== Rhodotorula toruloides RHTO_04054 Ubiquitin-conjugating enzyme E2 N [M7WH48] ==

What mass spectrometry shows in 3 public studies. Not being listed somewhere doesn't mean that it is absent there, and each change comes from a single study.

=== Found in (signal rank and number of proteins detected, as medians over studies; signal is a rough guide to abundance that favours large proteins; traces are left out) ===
• cultured cells: no. 440 of 2800 (3 studies, 240 to 1200)

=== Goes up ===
• xylose vs glucose as sole carbon source — Rhodotorula toruloides CBS 14 cells grown in batch bioreactor cultures under nitrogen limitation — 3.1× (n=3)

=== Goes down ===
• xylose vs glucose as carbon source, exponential phase — Rhodotorula toruloides CCT 7815 cells grown in batch bioreactors in chemically defined mineral medium — 8.3× (n=2)